**TG 18:3_18:3_22:6**

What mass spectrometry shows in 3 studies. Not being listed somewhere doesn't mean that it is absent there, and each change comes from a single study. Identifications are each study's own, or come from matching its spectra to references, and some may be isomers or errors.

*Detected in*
skeletal muscle (Danio rerio) [1 study]
whole body (Haemonchus contortus) [1 study]
liver (Mus musculus) [1 study]

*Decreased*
liver of chow-fed mice; hepatocyte-specific Fitm2 knockout vs floxed control: 2.2× (n=5)